**LOC107050018 (Ribonuclease), Gallus gallus**

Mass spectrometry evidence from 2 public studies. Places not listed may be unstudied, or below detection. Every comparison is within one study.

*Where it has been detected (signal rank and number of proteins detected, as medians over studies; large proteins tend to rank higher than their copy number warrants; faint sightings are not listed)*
• midbrain — rank 2000 of 5800 (1 study)
• chondrogenic micromass culture — rank 2800 of 5900 (1 study)

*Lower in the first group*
• chondrogenic micromass cultures from chicken embryonic limb bud chondroprogenitor cells; day 15 vs day 1 of chondrogenic culture: 7.4× (n=3)
• chondrogenic micromass cultures from chicken embryonic limb bud chondroprogenitor cells; day 6 vs day 1 of chondrogenic culture: 6.6× (n=3)